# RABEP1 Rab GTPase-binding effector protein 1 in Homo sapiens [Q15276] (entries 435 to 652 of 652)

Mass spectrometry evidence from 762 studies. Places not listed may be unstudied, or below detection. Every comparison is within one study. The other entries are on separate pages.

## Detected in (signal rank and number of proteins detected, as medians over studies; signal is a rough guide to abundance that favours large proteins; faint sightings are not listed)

* 2-cell embryo | no. 3600 of 6100 (1 study)
* MM6 cells | no. 3600 of 5900 (1 study)
* PNT1A cells | no. 3400 of 5300 (1 study)
* brain endothelial cells | no. 4300 of 8500 (1 study)
* umbilical vein endothelial cells | no. 3600 of 5900 (3 studies, 2100 to 4400)
* astrocytes | no. 3500 of 5600 (1 study)
* LS1034 cells | no. 4200 of 7900 (1 study)
* induced pluripotent stem cells | no. 4200 of 7800 (8 studies, middle half 2600 to 4900)
* KM12C cells | no. 3900 of 6800 (1 study)
* BLM cells | no. 4200 of 7700 (1 study)
* kidney endothelial cells | no. 4400 of 8500 (1 study)
* lung endothelial cells | no. 4400 of 8500 (1 study)
* KM12SM cells | no. 3900 of 6700 (1 study)
* MCF10A cells | no. 4100 of 7400 (3 studies, 3600 to 4800)
* bronchial epithelial cells (Homo sapiens with Severe acute respiratory syndrome coronavirus 2) | no. 3500 of 5400 (1 study)
* OECM-1 cells | no. 4000 of 6700 (1 study)
* blood outgrowth endothelial cells | no. 4400 of 8300 (1 study)
* MDA-MB-231-LM2 cells | no. 3700 of 5600 (1 study)
* astrocytes (Homo sapiens with Human immunodeficiency virus 1 with Severe acute respiratory syndrome coronavirus 2) | no. 3600 of 5600 (1 study)
* iPSC-derived cardiomyocytes | no. 3800 of 6100 (4 studies, 960 to 6100)
* THP-1 cells (Homo sapiens with Semliki Forest virus) | no. 3400 of 4900 (1 study)
* PC-3 cells | no. 4300 of 7500 (4 studies, 2600 to 4600)
* colon organoids | no. 4300 of 7500 (1 study)
* cultured cancer cells | no. 4500 of 8300 (1 study)
* hepatic stellate cells | no. 4000 of 6400 (1 study)
* pelvis | no. 3700 of 5400 (1 study)
* OV81.2 cells | no. 4200 of 7200 (1 study)
* myocardium | no. 3900 of 6000 (1 study)
* LNCaP cells | no. 4000 of 6400 (4 studies, 3100 to 5300)
* CD4+ T cells | no. 4400 of 7700 (2 studies, 3600 to 5300)
* VL-17A cells | no. 3900 of 6100 (1 study)
* A2780 cells | no. 4400 of 7600 (2 studies, 4100 to 4600)
* SK-MEL-147 cells | no. 4500 of 8000 (1 study)
* pelvis bone marrow | no. 3800 of 5500 (1 study)
* CD8+ CAR-T cells | no. 4100 of 6400 (1 study)
* transplanted colon organoids | no. 4300 of 6700 (1 study)
* cultured adipocytes | no. 4000 of 6000 (1 study)
* SKOV3-IP1 cells | no. 4200 of 6300 (1 study)
* EGI-1 cells | no. 4000 of 5800 (1 study)
* pancreas | no. 4200 of 6200 (3 studies, 2800 to 4400)
* H441 cells | no. 4700 of 7700 (2 studies, 4300 to 5100)
* LPS141 cells | no. 4400 of 6600 (1 study)
* lung adenocarcinoma cells | no. 4500 of 7100 (2 studies, 3300 to 5700)
* EBC-1 cells | no. 4500 of 7100 (1 study)
* iPSC-derived endothelial cells | no. 4400 of 6700 (1 study)
* SU.86.86 cells | no. 4900 of 7900 (1 study)
* NCI-H660 cells | no. 5400 of 9500 (1 study)
* KYSE-270 cells | no. 5100 of 8300 (1 study)
* SK-MEL-2 cells | no. 4600 of 6600 (1 study)
* NCI-H2030 cells | no. 5100 of 7900 (1 study)
* A431 cells | no. 5200 of 8000 (2 studies, 5100 to 5200)
* gastric cancer cell lines | no. 5100 of 7500 (1 study)
* IMR-90 cells | no. 5200 of 7500 (1 study)
* SW1463 cells | no. 6000 of 8600 (1 study)

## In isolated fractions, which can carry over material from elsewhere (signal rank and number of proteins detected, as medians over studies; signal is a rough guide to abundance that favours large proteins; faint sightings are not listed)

* brain microvascular endothelial cells, culture medium | no. 170 of 1700 (1 study)
* fibroblasts, cytosol | no. 500 of 6100 (1 study)
* brain, sarkosyl-insoluble fraction | no. 340 of 2500 (1 study)
* hippocampus, RIPA buffer extract | no. 440 of 4200 (1 study)
* fibroblasts, cytosol (Homo sapiens with Murine respirovirus) | no. 530 of 5900 (1 study)
* hippocampus, lysis buffer extract | no. 460 of 4300 (1 study)
* retina, lysis buffer extract | no. 530 of 4400 (1 study)
* cerebral cortex, synaptoneurosomes | no. 630 of 5400 (1 study)
* spinal cord, synaptoneurosomes | no. 910 of 5500 (1 study)
* seminal plasma, extracellular vesicles | no. 640 of 2200 (1 study)
* MIA PaCa-2 cells, culture medium | no. 720 of 2600 (1 study)
* HEK293T cells, microsomes | no. 1200 of 6400 (1 study)
* iPSC-derived motor neurons, synaptosomes | no. 970 of 3300 (1 study)
* HEK293 cells, cytosol | no. 1000 of 3500 (1 study)
* HBEC34-KT cells, culture medium | no. 1300 of 5000 (1 study)
* angular gyrus, sarkosyl-insoluble fraction | no. 1600 of 7500 (1 study)
* K562 cells, NP-40-soluble fraction | no. 1400 of 5400 (1 study)
* Huh7 cells, cytoplasm | no. 1600 of 5700 (1 study)

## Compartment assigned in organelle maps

* cytosol | U2OS cells, Flp-In 293 cells, HEK293 cells, SGBS adipocytes, SGBS preadipocytes, iNeurons, iPSC-CMs, CFBE41o- cells, A549 cells

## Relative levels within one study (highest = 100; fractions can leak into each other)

* haematopoietic and lymphoid cancer cell lines 100, pleura cancer cell lines 83, breast cancer cell lines 80, biliary tract cancer cell lines 73, down to pancreas cancer cell lines 41
* HCC1419 cells 100, T47D cells 69, MDA-MB-157 cells 42, BT-20 cells 40, down to SUM149PT cells 22
* SUM185PE cells 100, MDA-MB-453 cells 68, HCC1937 cells 57, MDA-MB-231 cells 45, down to HCC2157 cells 22
* foreskin fibroblasts 100, embryoid bodies 76, induced pluripotent stem cells 54
* RKO cells 100, induced pluripotent stem cells 57, HT-29 cells 45
* SD-1 cells 100, PL-21 cells 95, RS4;11 cells 93, SET-2 cells 92, down to MM1 cells 16
* COR-L24 cells 100, TT cells 48, SU.86.86 cells 13, KYSE-270 cells 12
* Jurkat cells 100, HEK293T cells 98, CAL-33 cells 79, SK-N-AS cells 49
* HEK293T cells 100, RPE1 cells 88, HCT116 cells 75, U2OS cells 51
* PH5CH hepatocytes 100, Hep3B cells 78, SNU-387 cells 66, Huh7 cells 56, down to HuH-1 cells 4
* NCI-H1975 cells 100, MCF7 cells 91, Jurkat cells 67, BLM cells 56, down to A431 cells 32
* PANC-1 cells 100, MIA PaCa-2 cells 96, AsPC-1 cells 27, SW1990 cells 24, down to Panc 10.05 cells 10
* PH5CH cells 100, PH5CM-LTb1 cells 82, PH5CH-LTm cells 81, Hep3B cells 79, down to HuH-1 cells 4
* fractions of neural stem cells: cytosol 100, whole 74, nucleus 25
* T47D cells mitochondria 100, MDA-MB-231 cells mitochondria 61, MCF-12F cells mitochondria 10
* fractions of HEK293T cells: whole 100, microsomes 69, REEP5-positive ER membrane vesicles 45

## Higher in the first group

* gefitinib (48 h) vs untreated, both with control siRNA — human A431 epidermoid carcinoma cells — 1.4x (n=3)
* SARS-CoV-2 infection (24 h) vs mock — human Calu-3 cells — 1.4x (n=3)
* day 43 vs day 0 of differentiation — human cerebral organoids derived from stem cells — 1.6x (n=4)
* day 70 vs day 0 of differentiation — human cerebral organoids derived from stem cells — 2x (n=4)
* day 120 vs day 0 of differentiation — human cerebral organoids derived from stem cells — 2.1x (n=4)
* cortical organoids (IDMA medium) vs undifferentiated iPSCs — 10-week cortical organoids differentiated from human induced pluripotent stem cells vs human induced pluripotent stem cells (UCLiOO017-A-1 line) — 3.2x (n=3)
* cortical organoids (BrainPhys medium) vs undifferentiated iPSCs — 10-week cortical organoids differentiated from human induced pluripotent stem cells vs human induced pluripotent stem cells (UCLiOO017-A-1 line) — 3.1x (n=3)
* FBL knockdown vs scrambled control, 48 h — cultured human cells — 1.7x (n=3)
* FBL knockdown vs scrambled control, 96 h — cultured human cells — 1.7x (n=3)
* 14 days of differentiation (PBS) vs undifferentiated — human neural stem cells differentiated in culture for 14 days vs human neural stem cells in culture — 1.7x (n=3)
* embryoid bodies vs iPSCs — embryoid bodies differentiated from human hi12 iPSCs vs human hi12 induced pluripotent stem cells — 1.4x (n=3)
* embryoid body differentiation vs undifferentiated stem cells — embryoid bodies differentiated from human HS980 embryonic stem cells vs human HS980 embryonic stem cells — 1.4x (n=3)
* neoplastic parenchyma vs histologically healthy acinar parenchyma — microdissected parenchymal regions of pancreas from pancreatic ductal adenocarcinoma patients — 2.4x (n=9)
* PSTK knockout vs wild type — human HT-1080 cells — 1.8x (n=5)
* induced hepatocytes vs iPSCs, both control — induced hepatocytes differentiated from human iPSCs in culture vs human induced pluripotent stem cells — 2.3x (n=5)
* day 2 vs day 0 of neuronal differentiation — H9 human embryonic stem cells differentiating into induced neurons by NGN2 induction — 1.6x (n=2)
* day 4 vs day 0 of neuronal differentiation — H9 human embryonic stem cells differentiating into induced neurons by NGN2 induction — 2.1x (n=2)
* day 6 vs day 0 of neuronal differentiation — H9 human embryonic stem cells differentiating into induced neurons by NGN2 induction — 2.6x (n=2)
* day 8 vs day 0 of neuronal differentiation — H9 human embryonic stem cells differentiating into induced neurons by NGN2 induction — 3.1x (n=2); this study has 2 more such comparisons
* 9 days of differentiation vs undifferentiated iPSCs — human iPSC-derived NGN2-induced glial-free excitatory neurons (igNeurons) differentiated from iPSCs — 2.6x (n=3)
* day 40 neurons vs undifferentiated iPSCs — human iPSC-derived NGN2-induced glial-free excitatory neurons (igNeurons) differentiated from iPSCs — 3.2x (n=3)
* day 7 of neuronal induction vs undifferentiated iPSCs — human iPSC-derived cells carrying doxycycline-inducible NGN2, cultured feeder-free — 4.8x (n=3)
* day 14 of neuronal induction vs undifferentiated iPSCs — human iPSC-derived cells carrying doxycycline-inducible NGN2, cultured feeder-free — 4.7x (n=3)
* Crohn's disease vs healthy control — intestinal biopsies (ileum or colon) from newly diagnosed, treatment-naive patients and healthy controls — 1.7x (n=67)
* day 60 vs day 5 of maturation, wild type — human iPSC-derived cardiomyocytes — 3.1x (n=3)
* day 7 of neuronal differentiation vs undifferentiated iPSCs — human KOLF2.1J iPSCs differentiated into neurons in culture — 3.7x (n=5)
* day 10 of neuronal differentiation vs undifferentiated iPSCs — human KOLF2.1J iPSCs differentiated into neurons in culture — 5.5x (n=5)
* day 14 of neuronal differentiation vs undifferentiated iPSCs — human KOLF2.1J iPSCs differentiated into neurons in culture — 5.6x (n=5)
* day 21 of neuronal differentiation vs undifferentiated iPSCs — human KOLF2.1J iPSCs differentiated into neurons in culture — 6.5x (n=5)
* day 28 of neuronal differentiation vs undifferentiated iPSCs — human KOLF2.1J iPSCs differentiated into neurons in culture — 4.7x (n=5)
* day 5 vs day 0 of doxycycline-induced NGN3 differentiation — human NGN3-inducible iPSC-derived neurons (NGN3m line) differentiated in culture — 1.8x (n=3)
* apical-out suspension culture vs Matrigel culture, both in differentiation medium for 6 days — human jejunal enteroids derived from adult stem cells — 3.1x (n=4)
* ATP6V1E1 knockdown vs non-targeting control — lysosomes isolated by Lyso-IP from human K562 CRISPRi cells (total lysosomal extract) — 1.8x (n=3)
* hypoxia (1% O2, 48 h) then 5-day normoxic recovery vs normoxia at day 25 — iPSC-derived kidney organoids at day 25 of differentiation — 2.4x (n=4)
* differentiation day 4 (96 h) vs proliferating myoblasts (day -1) — immortalized human KM155C25 skeletal muscle satellite cells — 1.3x (n=3)
* day 15 of differentiation vs day 0, wild type — human LUHMES cells differentiated towards neurons in culture — 3.1x (n=3)
* co-culture with neural progenitor cells vs spheroids alone — human MCF-7 breast cancer cells FACS-sorted from 3D spheroids — 1.9x (n=4)
* STARD7 shRNA knockdown vs control shRNA — human MCF7 breast cancer cells — 1.7x (n=3)
* day 10 vs day 1 of differentiation, with IGF1 — primary human myotubes differentiated in culture from skeletal muscle myoblasts in serum-free medium — 1.5x (n=4)
* day 8 vs day 0 of neuronal induction, 2D culture — human ReNcell neural stem cells differentiated into neurons — 1.3x (n=2)
* 10 µM TBBPA vs DMSO (8 days) — in vitro differentiated human SGBS adipocytes — 1.7x (n=4)
* retinoic acid (7 days) vs vehicle — human SH-SY5Y neuroblastoma cells — 2.1x (n=3)
* 8 days vs 0 min of differentiation — human pluripotent stem cells differentiating into cerebral organoids — 1.4x (n=4)
* MZ1-resistant vs parental — human SUM159 breast cancer cells — 1.9x (n=4)

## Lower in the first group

* SARS-CoV-2 infection (24 h) vs mock — human A549-ACE2 cells — 20x (n=4)
* EBV infection (4 days) vs uninfected — primary B cells isolated from human peripheral blood and cultured — 1.6x (n=3)
* EBV infection (7 days) vs uninfected — primary B cells isolated from human peripheral blood and cultured — 1.8x (n=3)
* EBV infection (14 days) vs uninfected — primary B cells isolated from human peripheral blood and cultured — 1.9x (n=3)
* EBV infection (28 days) vs uninfected — primary B cells isolated from human peripheral blood and cultured — 1.8x (n=3)
* MG132 vs DMSO in complete medium — human HEK293T cells — 1.6x (n=4)
* MG132 vs DMSO in cysteine-free medium — human HEK293T cells — 1.6x (n=4)
* 10 µM DUBTAC A1 (48 h) vs DMSO — human Huh7 cells — 1.5x (n=3)
* day 7 of differentiation vs day 0 iPSCs — human Ff-I01 iPSCs differentiated into hepatocyte-like cells in 2D culture — 1.8x (n=3)
* day 9 of differentiation vs day 0 iPSCs — human Ff-I01 iPSCs differentiated into hepatocyte-like cells in 2D culture — 1.7x (n=3)
* day 11 of differentiation vs day 0 iPSCs — human Ff-I01 iPSCs differentiated into hepatocyte-like cells in 2D culture — 1.5x (n=3)
* day 13 of differentiation vs day 0 iPSCs — human Ff-I01 iPSCs differentiated into hepatocyte-like cells in 2D culture — 1.3x (n=3)
* day 17 of differentiation vs day 0 iPSCs — human Ff-I01 iPSCs differentiated into hepatocyte-like cells in 2D culture — 1.4x (n=2)
* hepatocellular carcinoma tumor vs matched adjacent non-tumor tissue — liver tissue of hepatocellular carcinoma patients — 2.2x (n=8)
* hepatocellular carcinoma tumor vs adjacent non-tumorous liver — immune cell-depleted cell pellets (tumor, hepatocyte and stromal cells) from liver tissue of patients with hepatocellular carcinoma — 2x (n=29)
* ruxolitinib vs untreated, both in hypoxia (1% O2) — mitochondria isolated from human MCF-7 cells — 4.7x
* MDA-MB-231 triple-negative breast cancer cells vs non-tumorigenic MCF-10A cells — human MDA-MB-231 breast cancer cells vs human MCF-10A breast epithelial cells — 2.4x (n=9)
* M1 polarization (LPS + IFN-gamma) vs M2 polarization (IL-4 + IL-13) — in vitro polarized macrophages derived from blood monocytes of healthy donors — 1.7x (n=3)
* 5 uM brequinar (24 h) vs DMSO — human PaTu-8902 pancreatic cancer cells — 1.5x (n=3)
* TA shRNA knockdown vs no knockdown, both with doxycycline for 9 days — human WaGa Merkel cell carcinoma cells — quantified only in control (n=3)

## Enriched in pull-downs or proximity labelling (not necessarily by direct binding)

* mycBirA*-Rab11a vs mycBirA* alone — streptavidin pull-downs from human A2780 ovarian cancer cells expressing mycBirA* — quantified only in Rab11a (n=4)
* mycBirA*-Rab25 vs mycBirA* alone — streptavidin pull-downs from human A2780 ovarian cancer cells expressing mycBirA* — quantified only in Rab25 (n=4)
* Ub-ADPr probe pull-down vs Ub75 control probe, without H2O2 — streptavidin pull-downs of biotinylated ubiquitin probes from human cell lysate — 260x (n=3)
* Kir2.1 Δ314-315 mutant BioID vs transmembrane control BioID — BirA*-FLAG bait BioID streptavidin pull-downs from human Flp-In T-REx 293 cells — 2.9x (n=3)
* APEX2-ULK1 vs APEX2 alone, both with non-targeting siRNA — APEX2 proximity-labelling streptavidin pull-downs from human HEK293 Flp-In T-REx cells — 3.7x (n=3)
* BirA*-LSD1 pull-down vs BirA*-NLS — streptavidin pull-downs from human HEK293T cells transiently expressing BirA* fusion proteins — quantified only in LSD1 bait (n=3)
* HDAC1-BirA* pull-down vs BirA*-NLS — streptavidin pull-downs from human HEK293T cells transiently expressing BirA* fusion proteins — quantified only in HDAC1 bait (n=3)
* BirA*-PHF21A pull-down vs BirA*-NLS — streptavidin pull-downs from human HEK293T cells transiently expressing BirA* fusion proteins — quantified only in PHF21A bait (n=3)
* APEX2-SEC12 vs APEX2 alone, in parental cells — human 293T cells expressing APEX2 alone or APEX2-tagged ER exit site components — quantified only in PAR SEC12 (n=4)
* APEX2-SEC13 vs APEX2 alone, in parental cells — human 293T cells expressing APEX2 alone or APEX2-tagged ER exit site components — quantified only in PAR SEC13 (n=4)
* APEX2-SEC24A vs APEX2 alone, in parental cells — human 293T cells expressing APEX2 alone or APEX2-tagged ER exit site components — quantified only in PAR SEC24A (n=4)
* APEX2-SEC31A vs APEX2 alone, in parental cells — human 293T cells expressing APEX2 alone or APEX2-tagged ER exit site components — quantified only in PAR SEC31A (n=4); this study has 4 more such comparisons
* APEX2-HspB2 with equimolar HspB3 vs APEX2-NLS control — streptavidin pull-downs of biotinylated proteins from human HEK293T cells — 4.1x (n=2)
* IFNAR1-TurboID vs Lyn11-GFP-TurboID, both with IFN-α2 for 60 min — streptavidin pull-downs of biotinylated proteins from human MRC-5/hTERT lung fibroblasts expressing TurboID fusions — quantified only in IFNAR1 60 min (n=3)
* APEX2-ULK1 wild type vs APEX2 alone, both tethered to mitochondria — APEX2 proximity-labelling streptavidin pull-downs from human U2OS Flp-In T-REx cells expressing mitochondria-anchored FRB-FIS1 — 3.9x (n=3)

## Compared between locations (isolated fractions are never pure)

* nucleus vs cytosol, resting cells — Homo sapiens CD4+ T cells — 5.3x lower (n=3)
* membrane/organelle fraction vs cytosol, resting cells — Homo sapiens CD4+ T cells — 3.3x lower (n=3)
* isolated cerebral vessels vs bulk cortical tissue — cortical brain tissue of healthy adult humans — 5x lower (n=4)
* fibroblasts vs iPSCs — Homo sapiens — 1.9x higher (n=3)
* foreskin fibroblasts vs HS980 embryonic stem cells — Homo sapiens — 1.6x higher (n=3)
* nuclear fraction vs cytoplasmic fraction — Homo sapiens HEK293F cells — 2.8x lower (n=4)
* microsomes vs cell lysate — human HEK293T cells expressing cleavable epitope-tagged REEP5 — 1.5x lower (n=3)
* microsomes vs cell lysate — human HEK293T cells expressing cleavable epitope-tagged SEC61b — 1.7x lower (n=3)
* HepG2 cells vs PH5CH hepatocytes — Homo sapiens — 2.5x lower (n=3)
* HLE cells vs PH5CH hepatocytes — Homo sapiens — 2.1x lower (n=3)
* neurites vs somata, wild-type ZNF804A — Homo sapiens iPSC-derived cortical neurons — 2.4x higher (n=5)
* 100,000 g pellet vs 10,000 g pellet — extracellular vesicles from conditioned medium of human Jurkat cells — 2.7x lower (n=3)
* nucleus vs whole cell input — human neural stem cells — 2.7x lower (n=4)
* nucleus vs cytosol — human neural stem cells — 3.8x lower (n=4)
* hSYN1::dTomato+ neurons vs SOX2::EGFP+ progenitors at day 40 — Homo sapiens — 1.5x higher (n=3)
* hSYN1::dTomato+ neurons vs SOX2::EGFP+ progenitors at day 60 — Homo sapiens — 1.3x higher (n=3)
* RKO cells vs iPSCs — Homo sapiens — 1.7x higher (n=3)

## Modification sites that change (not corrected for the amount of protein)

* S162 phosphorylation (Q15276): 30 min anti-IgM stimulation vs unstimulated, both with DMSO solvent — human BL-2 Burkitt lymphoma cells — 1.9x higher (n=2)
* S162 phosphorylation (Q15276): brigatinib (2.5 µM, 24 h) vs untreated — human OVCAR-8 ovarian cancer cells — 1.5x lower (n=3)
* S374 phosphorylation (Q15276): hypoxia and glucose deprivation vs normoxia and glucose-replete — human 5637 bladder cancer cells — 2x higher (n=3)
* S374 phosphorylation (Q15276): CRP-XL (10 µg/ml, 5 min) vs resting — washed blood platelets from healthy adult volunteers — 1.4x lower (n=5)
* S374 phosphorylation (Q15276): 10% serum (10 min) vs untreated — human cardiac myocytes (HCM) in culture — 1.5x lower (n=4)
* S407 phosphorylation (Q15276): SARS-CoV-2 infection (24 h) vs mock — human A549-ACE2 cells — 1.9x lower (n=3)
* S407 phosphorylation (Q15276): 10% serum (10 min) vs untreated — human cardiac myocytes (HCM) in culture — 1.9x higher (n=4)
* S407 phosphorylation (Q15276): 10% serum (10 min) vs untreated — human MIA PaCa-2 cells — 1.6x higher (n=4)
* S407 phosphorylation (Q15276): DYRK1B-SFB overexpression (doxycycline, 36 h) vs DYRK1B control line — human RPE1 epithelial cells — 1.8x higher (n=2)
* S407 phosphorylation (Q15276): 2 µM rosiglitazone vs solvent control — differentiated human SGBS adipocytes at day 12 — 2.1x lower (n=4)
* S407 phosphorylation (Q15276): differentiated adipocytes (solvent) vs preadipocytes — differentiated human SGBS adipocytes at day 12 vs human SGBS preadipocytes — 2.7x higher (n=4)
* S407 phosphorylation (Q15276): 8 days vs 0 min of differentiation — human pluripotent stem cells differentiating into cerebral organoids — 1.5x higher (n=4)
* S410 phosphorylation (Q15276): SARS-CoV-2 infection (24 h) vs mock — human A549-ACE2 cells — 2x lower (n=3)
* S410 phosphorylation (Q15276): 30 min anti-IgM stimulation vs unstimulated, both with DMSO solvent — human BL-2 Burkitt lymphoma cells — 1.6x lower (n=2)
* S410 phosphorylation (Q15276): 10% serum (10 min) vs untreated — human cardiac myocytes (HCM) in culture — 6.3x lower (n=4)
* S410 phosphorylation (Q15276): 10% serum (10 min) vs untreated — human HaCaT cells — 6.7x lower (n=4)
* S410 phosphorylation (Q15276): activation for 6 h vs unstimulated — human Jurkat T cells — 2.4x lower (n=3)
* S410 phosphorylation (Q15276): activation for 18 h vs unstimulated — human Jurkat T cells — 1.6x lower (n=3)
* S410 phosphorylation (Q15276): 10% serum (10 min) vs untreated — human MIA PaCa-2 cells — 2.3x lower (n=4)
* S410 phosphorylation (Q15276): 10% serum (10 min) vs untreated — human ML-1 cells — 10x lower (n=4)
* S410 phosphorylation (Q15276): USP7 inhibitor (4 h) vs untreated — human retinal pigment epithelial cells — 1.3x higher (n=2)
* S410 phosphorylation (Q15276): differentiated adipocytes (solvent) vs preadipocytes — differentiated human SGBS adipocytes at day 12 vs human SGBS preadipocytes — 3.3x higher (n=4)
* S410 phosphorylation (Q15276): SCF (8 min) vs untreated — human skin-derived mast cells cultured from skin — 3.2x lower (n=3)
* S410 phosphorylation (Q15276): SCF (30 min) vs untreated — human skin-derived mast cells cultured from skin — 3.3x lower (n=3)
* S410 phosphorylation (Q15276): SCF (8 min) vs untreated — human skin-derived mast cells cultured from foreskin tissue — 3.2x lower (n=3)
* S410 phosphorylation (Q15276): SCF (30 min) vs untreated — human skin-derived mast cells cultured from foreskin tissue — 3.3x lower (n=3)
* S410 phosphorylation (Q15276): 8 days vs 0 min of differentiation — human pluripotent stem cells differentiating into cerebral organoids — 1.5x higher (n=4)
* S416 phosphorylation (Q15276): okadaic acid vs untreated — human retinal pigment epithelial cells — 2.3x higher (n=3)
* S511 phosphorylation (Q15276): 30 min anti-IgM stimulation vs unstimulated, both with DMSO solvent — human BL-2 Burkitt lymphoma cells — 4.5x higher (n=2)
* T408 phosphorylation (Q15276): 30 min anti-IgM stimulation vs unstimulated, both with DMSO solvent — human BL-2 Burkitt lymphoma cells — 1.6x lower (n=2)
* T413 phosphorylation (Q15276): 30 min anti-IgM stimulation vs unstimulated, both with DMSO solvent — human BL-2 Burkitt lymphoma cells — 1.8x lower (n=2)
* T480 phosphorylation (Q15276): 2 µM rosiglitazone vs solvent control — differentiated human SGBS adipocytes at day 12 — quantified only in rosiglitazone (n=4)
* Y426 phosphotyrosine (Q15276): BTK L528W vs wild-type BTK, both DMSO-treated — human TMD8 lymphoma cells expressing BTK — 1.5x lower (n=2)